Protein abundance in tick BME26 cells (Rhipicephalus microplus) 6 h after Rickettsia rickettsii infection (rows 1–195 of 780)

BME26 is an embryonic cell line from the cattle tick Rhipicephalus microplus. Here the cells were exposed for 6 hours to Rickettsia rickettsii, the obligate intracellular bacterium that causes Rocky Mountain spotted fever, at the very start of infection. Proteins were identified against the cell line's transcriptome plus Rickettsia protein sequences.

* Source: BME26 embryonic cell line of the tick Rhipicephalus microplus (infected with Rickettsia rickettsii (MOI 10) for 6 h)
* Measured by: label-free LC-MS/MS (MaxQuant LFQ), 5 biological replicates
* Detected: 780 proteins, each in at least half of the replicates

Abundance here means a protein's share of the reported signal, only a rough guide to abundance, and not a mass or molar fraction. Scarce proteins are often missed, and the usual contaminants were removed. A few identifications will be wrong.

1. BmE26USP-66705ExtractedCDS[Rhipicephalus Actin-related protein - Arp4p/Act3p	4.6%
2. BmE26USP-68975ExtractedCDS[Rhipicephalus translation elongation factor EF-1 alpha/Tu	4.2%
3. BmE26USP-65952ExtractedCDS[Rhipicephalus	4%
4. BmE26USP-66650ExtractedCDS[Rhipicephalus Unknown product	3.2%
5. BmE26USP-48774ExtractedCDS[Rhipicephalus Histone 2A	2.5%
6. BmE26USP-61824ExtractedCDS[Rhipicephalus F0F1-type ATP synthase beta subunit	2.5%
7. BmE26USP-65454ExtractedCDS[Rhipicephalus Actin-binding cytoskeleton protein filamin - probable fragment	2.4%
8. BmE26USP-69615ExtractedCDS[Rhipicephalus 60 kda heat shock protein	1.6%
9. BmE26USP-69357ExtractedCDS[Rhipicephalus Alpha tubulin	1.6%
10. BmE26USP-76272ExtractedCDS[Rhipicephalus heat shock protein partial - probable fragment	1.3%
11. BmE26USP-73522ExtractedCDS[Rhipicephalus Calreticulin - signalP detected	1.3%
12. BmE26USP-4746ExtractedCDS[Rhipicephalusm heat shock cognate 70 isoform 1	1.1%
13. BmE26USP-63176ExtractedCDS[Rhipicephalus Glutamine synthetase	1%
14. BmE26USP-66489ExtractedCDS[Rhipicephalus glutathione S-transferase	1%
15. BmE26USP-64976ExtractedCDS[Rhipicephalus Beta tubulin	1%
16. BmE26USP-63444ExtractedCDS[Rhipicephalus F0F1-type ATP synthase alpha subunit - probable fragment	0.98%
17. BmE26USP-71576ExtractedCDS[Rhipicephalus glutathione S-transferase	0.94%
18. BmE26USP-78158ExtractedCDS[Rhipicephalus squid - negative regulation of RNA splicing - catalytic step 2 spliceosome - mRNA splicing	0.92%
19. BmE26USP-69973ExtractedCDS[Rhipicephalus RNA-binding protein musashi/mRNA cleavage and polyadenylation factor I complex	0.9%
20. BmE26USP-5246ExtractedCDS[Rhipicephalusm procollagen-proline - signalP detected	0.89%
21. BmE26USP-68805ExtractedCDS[Rhipicephalus lark - precatalytic spliceosome - mRNA splicing	0.85%
22. BmE26USP-68066ExtractedCDS[Rhipicephalus thioredoxin peroxidase - probable fragment	0.83%
23. BmE26USP-75611ExtractedCDS[Rhipicephalus	0.8%
24. BmE26USP-SigP-74241SigPeptidesequence[Rh cell adhesion molecule - signalP detected	0.8%
25. BmE26USP-62169ExtractedCDS[Rhipicephalus heat shock 70 kDa protein 5 - signalP detected	0.73%
26. BmE26USP-70222ExtractedCDS[Rhipicephalus	0.73%
27. BmE26USP-4337ExtractedCDS[Rhipicephalusm Aldehyde dehydrogenase	0.68%
28. BmE26USP-67177ExtractedCDS[Rhipicephalus transforming growth factor-beta-induced protein ig-h3 - signalP detected	0.64%
29. BmE26USP-77647ExtractedCDS[Rhipicephalus mitochondrial chaperonin	0.62%
30. BmE26USP-57486ExtractedCDS[Rhipicephalus small heat shock protein ii	0.58%
31. BmE26USP-78000ExtractedCDS[Rhipicephalus Cyclophilin type peptidyl-prolyl cis-trans isomerase	0.54%
32. BmE26USP-65666ExtractedCDS[Rhipicephalus TPA_exp: hypothetical secreted protein 1652 - probable fragment	0.54%
33. BmE26USP-69671ExtractedCDS[Rhipicephalus molecular chaperones mortalin/pbp74/grp75 hsp70 superfamily	0.51%
34. BmE26USP-77984ExtractedCDS[Rhipicephalus Dorsal switch protein 1 - polytene chromosome - negative regulation of antimicrobial humoral response - leg disc development - DNA binding - probable fragment	0.51%
35. BmE26USP-257ExtractedCDS[Rhipicephalusmi cathepsin L-like cysteine proteinase B - signalP detected	0.5%
36. BmE26USP-75844ExtractedCDS[Rhipicephalus low-density lipoprotein receptor domain class a - signalP detected	0.49%
37. BmE26USP-77942ExtractedCDS[Rhipicephalus alpha-macroglobulin Ixodes scapularis - probable fragment - signalP detected	0.48%
38. BmE26USP-63641ExtractedCDS[Rhipicephalus Thioredoxin-dependent peroxide reductase	0.47%
39. BmE26USP-76347ExtractedCDS[Rhipicephalus fatty acid-binding protein fabp	0.46%
40. BmE26USP-4777ExtractedCDS[Rhipicephalusm Unknown product	0.45%
41. BmE26USP-48895ExtractedCDS[Rhipicephalus NAD-dependent malate dehydrogenase	0.44%
42. BmE26USP-77960ExtractedCDS[Rhipicephalus Translation initiation factor 5A (eIF-5A)	0.43%
43. BmE26USP-3638ExtractedCDS[Rhipicephalusm Enoyl-CoA hydratase	0.41%
44. BmE26USP-65997ExtractedCDS[Rhipicephalus safb-like transcription modulator	0.39%
45. BmE26USP-69751ExtractedCDS[Rhipicephalus TPA_exp: hypothetical secreted protein 1652 - signalP detected	0.38%
46. BmE26USP-69590ExtractedCDS[Rhipicephalus Aldehyde dehydrogenase	0.37%
47. BmE26USP-68668ExtractedCDS[Rhipicephalus proline and glutamine-rich splicing factor sfpq - 14 NetOglyc sites	0.37%
48. BmE26USP-66053ExtractedCDS[Rhipicephalus Unknown product	0.37%
49. BmE26USP-63012ExtractedCDS[Rhipicephalus Citrate synthase	0.37%
50. BmE26USP-2300ExtractedCDS[Rhipicephalusm biotinidase and vanin - signalP detected	0.36%
51. BmE26USP-64137ExtractedCDS[Rhipicephalus lethal (2) 37Cc - cellular response to hypoxia - microtubule associated complex - lipid particle - cytoplasm - membrane - instar larval or pupal	0.36%
52. BmE26USP-74212ExtractedCDS[Rhipicephalus Formyltetrahydrofolate dehydrogenase - probable fragment	0.35%
53. BmE26USP-69043ExtractedCDS[Rhipicephalus 14-3-3 protein zeta multifunctional 14-3-3 family chaperone	0.35%
54. BmE26USP-61580ExtractedCDS[Rhipicephalus THO complex subunit 4 - exon-exon junction complex - nucleolus - catalytic step 2 spliceosome - viral mRNA export from host cell nucleus - positive	0.35%
55. BmE26USP-175ExtractedCDS[Rhipicephalusmi nucleolar and coiled-body phosphoprotein 1 - embryonic cranial skeleton morphogenesis - probable fragment - 49 NetOglyc sites	0.34%
56. BmE26USP-60833ExtractedCDS[Rhipicephalus Rho GDP-dissociation inhibitor	0.34%
57. BmE26USP-4475ExtractedCDS[Rhipicephalusm actin depolymerizing factor	0.34%
58. BmE26USP-65268ExtractedCDS[Rhipicephalus Glyceraldehyde 3-phosphate dehydrogenase	0.34%
59. BmE26USP-67987ExtractedCDS[Rhipicephalus Glutamate/leucine/phenylalanine/valine dehydrogenases	0.34%
60. BmE26USP-77950ExtractedCDS[Rhipicephalus Unknown product	0.34%
61. BmE26USP-76016ExtractedCDS[Rhipicephalus mitochondrial volatge dependent anion-selective channel partial	0.33%
62. BmE26USP-66263ExtractedCDS[Rhipicephalus TPA_exp: hypothetical secreted protein 1652 - signalP detected	0.32%
63. BmE26USP-76269ExtractedCDS[Rhipicephalus glutamate receptor ionotropic n-methyl d-aspartate-associated protein partial - probable fragment	0.32%
64. BmE26USP-70702ExtractedCDS[Rhipicephalus Acetyl-CoA hydrolase	0.32%
65. BmE26USP-2953ExtractedCDS[Rhipicephalusm Unknown product	0.31%
66. BmE26USP-77358ExtractedCDS[Rhipicephalus Acyl-CoA synthetase - probable fragment	0.31%
67. BmE26USP-64388ExtractedCDS[Rhipicephalus Dosage compensation complex subunit MLE	0.31%
68. BmE26USP-SigP-74351SigPeptidesequence[Rh Dual oxidase 1 - response to cAMP - cuticle development - cytokine-mediated signaling pathway - signalP detected	0.29%
69. BmE26USP-48654ExtractedCDS[Rhipicephalus Electron transfer flavoprotein alpha subunit	0.27%
70. BmE26USP-68303ExtractedCDS[Rhipicephalus Conserved secreted protein precursor - signalP detected	0.27%
71. BmE26USP-65437ExtractedCDS[Rhipicephalus 3-hydroxyacyl-CoA dehydrogenase - probable fragment	0.27%
72. BmE26USP-380ExtractedCDS[Rhipicephalusmi Ribosomal protein RPL1/RPL2/RL4L4 - probable fragment	0.27%
73. BmE26USP-76745ExtractedCDS[Rhipicephalus elongation factor 2-like	0.26%
74. BmE26USP-76832ExtractedCDS[Rhipicephalus actin depolymerizing factor	0.26%
75. BmE26USP-70664ExtractedCDS[Rhipicephalus sodium/potassium-transporting ATPase subunit alpha-like	0.25%
76. BmE26USP-63791ExtractedCDS[Rhipicephalus processing peptidase beta subunit	0.25%
77. BmE26USP-76927ExtractedCDS[Rhipicephalus zinc finger ccch domain-containing protein 11a partial	0.24%
78. BmE26USP-69508ExtractedCDS[Rhipicephalus complement component 1 q subcomponent binding protein/mrna splicing factor sf2 subunit p32	0.24%
79. BmE26USP-67512ExtractedCDS[Rhipicephalus Short-chain alcohol dehydrogenase/3-hydroxyacyl-CoA dehydrogenase	0.23%
80. BmE26USP-64852ExtractedCDS[Rhipicephalus ATP synthase D chain	0.23%
81. BmE26USP-75804ExtractedCDS[Rhipicephalus K-homology type RNA binding - probable fragment	0.23%
82. BmE26USP-SigP-23415SigPeptidesequence[Rh Maltase glucoamylase - probable fragment - signalP detected	0.22%
83. BmE26USP-69483ExtractedCDS[Rhipicephalus glutathione S-transferase	0.22%
84. BmE26USP-SigP-78526SigPeptidesequence[Rh hypothetical secreted protein 790 - signalP detected	0.22%
85. BmE26USP-78029ExtractedCDS[Rhipicephalus RNA-binding protein 4 - circadian regulation of translation - pre-mRNA intronic pyrimidine-rich binding - pre-mRNA intronic binding - - probable fragment	0.22%
86. BmE26USP-69435ExtractedCDS[Rhipicephalus tropomyosin	0.21%
87. BmE26USP-74199ExtractedCDS[Rhipicephalus Polypyrimidine tract-binding protein - probable fragment	0.21%
88. BmE26USP-66155ExtractedCDS[Rhipicephalus amby-am-2533 superoxide dismutase cu-zn	0.21%
89. BmE26USP-5160ExtractedCDS[Rhipicephalusm paxillin partial - probable fragment - 19 NetOglyc sites	0.21%
90. BmE26USP-2191ExtractedCDS[Rhipicephalusm Unknown product	0.21%
91. BmE26USP-73597ExtractedCDS[Rhipicephalus Flavonol reductase/cinnamoyl-CoA reductase	0.2%
92. BmE26USP-70407ExtractedCDS[Rhipicephalus acidic ribosomal protein P0	0.2%
93. BmE26USP-63530ExtractedCDS[Rhipicephalus Myosin class I heavy chain - probable fragment	0.2%
94. BmE26USP-3402ExtractedCDS[Rhipicephalusm Acetyl-CoA acetyltransferase - probable fragment	0.2%
95. BmE26USP-61910ExtractedCDS[Rhipicephalus Predicted quinone oxidoreductase	0.2%
96. BmE26USP-69020ExtractedCDS[Rhipicephalus valosin containing protein - cytosol - cell cycle - DNA repair - cytoplasm - lipid binding - transport	0.2%
97. BmE26USP-65964ExtractedCDS[Rhipicephalus histone 1	0.19%
98. BmE26USP-63412ExtractedCDS[Rhipicephalus Enolase	0.19%
99. BmE26USP-66960ExtractedCDS[Rhipicephalus Profilin binds actin monomers	0.19%
100. BmE26USP-2173ExtractedCDS[Rhipicephalusm transformation upregulated nuclear protein Ixodes scapularis - probable fragment	0.19%
101. BmE26USP-SigP-26017SigPeptidesequence[Rh Palmitoyl protein thioesterase	0.19%
102. BmE26USP-78497ExtractedCDS[Rhipicephalus Ubiquinol cytochrome c reductase subunit QCR2	0.18%
103. BmE26USP-4717ExtractedCDS[Rhipicephalusm Ras-related protein Rab-7a - phagosome-lysosome fusion - phagosome acidification - phagocytic vesicle - early endosome to late endosome transport -	0.18%
104. BmE26USP-52462ExtractedCDS[Rhipicephalus procollagen-proline - signalP detected	0.18%
105. BmE26USP-74957ExtractedCDS[Rhipicephalus G protein beta subunit-like protein	0.18%
106. BmE26USP-65309ExtractedCDS[Rhipicephalus 60S acidic ribosomal protein P1	0.18%
107. BmE26USP-4447ExtractedCDS[Rhipicephalusm Reticulocalbin calumenin DNA supercoiling factor - signalP detected	0.18%
108. BmE26USP-68064ExtractedCDS[Rhipicephalus tick transposon - probable fragment	0.18%
109. BmE26USP-66329ExtractedCDS[Rhipicephalus Calponin	0.18%
110. BmE26USP-75384ExtractedCDS[Rhipicephalus Ca2+-binding actin-bundling protein (actinin) alpha chain (EF-Hand protein superfamily)	0.18%
111. BmE26USP-5435ExtractedCDS[Rhipicephalusm Prohibitin-like protein	0.18%
112. BmE26USP-72942ExtractedCDS[Rhipicephalus Succinate dehydrogenase flavoprotein subunit	0.17%
113. BmE26USP-74355ExtractedCDS[Rhipicephalus Beta-galactosidase	0.17%
114. BmE26USP-77600ExtractedCDS[Rhipicephalus RNA-binding protein musashi/mRNA cleavage and polyadenylation factor I complex	0.17%
115. BmE26USP-68925ExtractedCDS[Rhipicephalus Hypothetical protein partial	0.17%
116. BmE26USP-48814ExtractedCDS[Rhipicephalus elongation factor tu culex quinquefasciatus elongation factor tu	0.16%
117. BmE26USP-2784ExtractedCDS[Rhipicephalusm multifunctional chaperone 14-3-3 family	0.16%
118. BmE26USP-5023ExtractedCDS[Rhipicephalusm Serpin - signalP detected	0.16%
119. BmE26USP-74722ExtractedCDS[Rhipicephalus 3-oxoacyl CoA thiolase	0.16%
120. BmE26USP-64764ExtractedCDS[Rhipicephalus Scaffold/matrix specific factor hnRNP-U/SAF-A contains SPRY domain - probable fragment	0.16%
121. BmE26USP-67276ExtractedCDS[Rhipicephalus Septins (P-loop GTPases)	0.15%
122. BmE26USP-5157ExtractedCDS[Rhipicephalusm Aspartate aminotransferase/Glutamic oxaloacetic transaminase AAT2/GOT1	0.15%
123. BmE26USP-4445ExtractedCDS[Rhipicephalusm Nidogen - probable fragment - signalP detected	0.15%
124. BmE26USP-63403ExtractedCDS[Rhipicephalus calmodulin	0.15%
125. BmE26USP-65983ExtractedCDS[Rhipicephalus GTPase Ran/TC4/GSP1 (nuclear protein transport pathway) small G protein superfamily	0.15%
126. BmE26USP-66304ExtractedCDS[Rhipicephalus Glyoxylate/hydroxypyruvate reductase (D-isomer-specific 2-hydroxy acid dehydrogenase superfamily)	0.15%
127. BmE26USP-67405ExtractedCDS[Rhipicephalus potassium channel tetramerisation domain protein	0.15%
128. BmE26USP-71349ExtractedCDS[Rhipicephalus Beta-spectrin - probable fragment	0.15%
129. BmE26USP-66817ExtractedCDS[Rhipicephalus	0.15%
130. BmE26USP-70602ExtractedCDS[Rhipicephalus Trypsin - probable fragment - signalP detected	0.14%
131. BmE26USP-66480ExtractedCDS[Rhipicephalus scf ubiquitin ligase rbx1 component	0.14%
132. BmE26USP-61485ExtractedCDS[Rhipicephalus protein phosphatase 1 catalytic subunit beta isoform 1	0.14%
133. BmE26USP-59029ExtractedCDS[Rhipicephalus Bifunctional ATP sulfurylase/adenosine 5'-phosphosulfate kinase	0.14%
134. BmE26USP-68479ExtractedCDS[Rhipicephalus Fructose-biphosphate aldolase	0.14%
135. BmE26USP-SigP-63089SigPeptidesequence[Rh Conserved secreted protein precursor - signalP detected	0.14%
136. BmE26USP-6025ExtractedCDS[Rhipicephalusm Prohibitins and stomatins of the PID superfamily	0.14%
137. BmE26USP-68653ExtractedCDS[Rhipicephalus Acetylornithine aminotransferase	0.13%
138. BmE26USP-72023ExtractedCDS[Rhipicephalus Annexin - probable fragment - 29 NetOglyc sites	0.13%
139. BmE26USP-73524ExtractedCDS[Rhipicephalus Hypothetical protein	0.13%
140. BmE26USP-63873ExtractedCDS[Rhipicephalus Guanine nucleotide-binding protein-like 1 - ribosome biogenesis - signal transduction - cellular response to DNA damage stimulus - GTP catabolic	0.13%
141. BmE26USP-27100ExtractedCDS[Rhipicephalus GDP-mannose pyrophosphorylase	0.13%
142. BmE26USP-66493ExtractedCDS[Rhipicephalus Hypothetical protein partial - probable fragment	0.13%
143. BmE26USP-78426ExtractedCDS[Rhipicephalus ATP-dependent RNA helicase - probable fragment	0.13%
144. BmE26USP-23232ExtractedCDS[Rhipicephalus Phosphoenolpyruvate carboxykinase	0.13%
145. BmE26USP-61643ExtractedCDS[Rhipicephalus chromobox 1 - histone methyltransferase binding - negative regulation of transcription	0.13%
146. BmE26USP-75222ExtractedCDS[Rhipicephalus Alpha tubulin	0.13%
147. BmE26USP-60609ExtractedCDS[Rhipicephalus Lysosomal & prostatic acid phosphatases - signalP detected	0.13%
148. BmE26USP-4260ExtractedCDS[Rhipicephalusm Guanine nucleotide-binding protein subunit beta-1 - regulation of oviposition - negative regulation of locomotion - embryo development - signal	0.13%
149. BmE26USP-4783ExtractedCDS[Rhipicephalusm 60S ribosomal protein L5	0.12%
150. BmE26USP-78478ExtractedCDS[Rhipicephalus heat shock-related protein	0.12%
151. BmE26USP-62746ExtractedCDS[Rhipicephalus DNA polymerase delta processivity factor (proliferating cell nuclear antigen)	0.12%
152. BmE26USP-2836ExtractedCDS[Rhipicephalusm Acyl-CoA synthetase - probable fragment	0.12%
153. BmE26USP-62876ExtractedCDS[Rhipicephalus Unknown product	0.12%
154. BmE26USP-66363ExtractedCDS[Rhipicephalus 3-oxoacyl CoA thiolase	0.12%
155. BmE26USP-22990ExtractedCDS[Rhipicephalus Vacuolar H+-ATPase V1 sector subunit A	0.12%
156. BmE26USP-61517ExtractedCDS[Rhipicephalus Bicoid mRNA stability factor - probable fragment	0.11%
157. BmE26USP-62984ExtractedCDS[Rhipicephalus Hypothetical protein	0.11%
158. BmE26USP-850ExtractedCDS[Rhipicephalusmi 40S ribosomal protein S12 - probable fragment	0.11%
159. BmE26USP-61911ExtractedCDS[Rhipicephalus Transketolase	0.11%
160. BmE26USP-58414ExtractedCDS[Rhipicephalus glutathione S-transferase	0.11%
161. BmE26USP-63472ExtractedCDS[Rhipicephalus Beta-N-acetylhexosaminidase - signalP detected	0.11%
162. BmE26USP-483ExtractedCDS[Rhipicephalusmi 40S ribosomal protein S2	0.11%
163. BmE26USP-76677ExtractedCDS[Rhipicephalus alternative splicing factor srp20/9g8 rrm superfamily partial	0.11%
164. BmE26USP-64886ExtractedCDS[Rhipicephalus Mitochondrial F1F0-ATP synthase subunit OSCP/ATP5	0.11%
165. BmE26USP-SigP-4632SigPeptidesequence[Rhi hypothetical secreted protein precursor	0.11%
166. BmE26USP-4325ExtractedCDS[Rhipicephalusm Isovaleryl-CoA dehydrogenase	0.11%
167. BmE26USP-2159ExtractedCDS[Rhipicephalusm Vesicle coat protein clathrin heavy chain	0.11%
168. BmE26USP-74994ExtractedCDS[Rhipicephalus ribosomal protein	0.1%
169. BmE26USP-4271ExtractedCDS[Rhipicephalusm programmed cell death 6-interacting protein partial - probable fragment - 15 NetOglyc sites	0.1%
170. BmE26USP-68605ExtractedCDS[Rhipicephalus 3-hydroxyacyl-CoA dehydrogenase	0.1%
171. BmE26USP-72971ExtractedCDS[Rhipicephalus splicing factor proline- and glutamine-rich	0.1%
172. BmE26USP-76084ExtractedCDS[Rhipicephalus Enoyl-CoA hydratase	0.1%
173. BmE26USP-78591ExtractedCDS[Rhipicephalus ATP-dependent RNA helicase	0.1%
174. BmE26USP-SigP-70230SigPeptidesequence[Rh cell adhesion molecule - probable fragment - signalP detected	0.099%
175. BmE26USP-76711ExtractedCDS[Rhipicephalus Hypothetical protein	0.099%
176. BmE26USP-76980ExtractedCDS[Rhipicephalus ciboulot - cytoskeleton organization - cytosol - actin binding - larval central nervous system remodeling - actin monomer binding - brain development	0.098%
177. BmE26USP-65963ExtractedCDS[Rhipicephalus histone 1	0.096%
178. BmE26USP-23347ExtractedCDS[Rhipicephalus F0F1-type ATP synthase alpha subunit - probable fragment	0.096%
179. BmE26USP-67745ExtractedCDS[Rhipicephalus hypothetical secreted protein 790 - signalP detected	0.095%
180. BmE26USP-65553ExtractedCDS[Rhipicephalus Vacuolar H+-ATPase V1 sector subunit B	0.095%
181. BmE26USP-2200ExtractedCDS[Rhipicephalusm Unknown product	0.095%
182. BmE26USP-71675ExtractedCDS[Rhipicephalus tick transposon - signalP detected	0.095%
183. BmE26USP-74024ExtractedCDS[Rhipicephalus phospholipase a2 precursor - probable fragment	0.094%
184. BmE26USP-65892ExtractedCDS[Rhipicephalus Serpin - signalP detected	0.092%
185. BmE26USP-67909ExtractedCDS[Rhipicephalus Protein DEK - regulation of double-strand break repair via nonhomologous end joining - regulation of double-strand break repair - histone binding -	0.092%
186. BmE26USP-73476ExtractedCDS[Rhipicephalus Elongation factor 1 beta/delta chain	0.091%
187. BmE26USP-4712ExtractedCDS[Rhipicephalusm Unknown product	0.091%
188. BmE26USP-4709ExtractedCDS[Rhipicephalusm Ribosomal protein S18	0.09%
189. BmE26USP-75529ExtractedCDS[Rhipicephalus Hypothetical protein	0.089%
190. BmE26USP-75964ExtractedCDS[Rhipicephalus Unknown product	0.088%
191. BmE26USP-SigP-76950SigPeptidesequence[Rh hypothetical secreted protein precursor	0.087%
192. BmE26USP-42000ExtractedCDS[Rhipicephalus hypothetical protein partial	0.087%
193. BmE26USP-66833ExtractedCDS[Rhipicephalus hydroxysteroid dehydrogenase-like protein 2 partial	0.086%
194. BmE26USP-66350ExtractedCDS[Rhipicephalus regulatory subunit of protein phosphatase 1 ppz1p and subunit of ppcdc	0.085%
195. BmE26USP-SigP-61467SigPeptidesequence[Rh similar to thioredoxin peroxidase - signalP detected	0.085%

The list is led by core cellular machinery: an actin-family protein, elongation factor 1 alpha, histone H2A, ATP synthase subunits, filamin, tubulins and heat shock chaperones. This early in infection, bacterial proteins contribute little to the identifications, so the ranking reflects the tick cell itself. Names come from automated transcript annotation and are sometimes only family-level.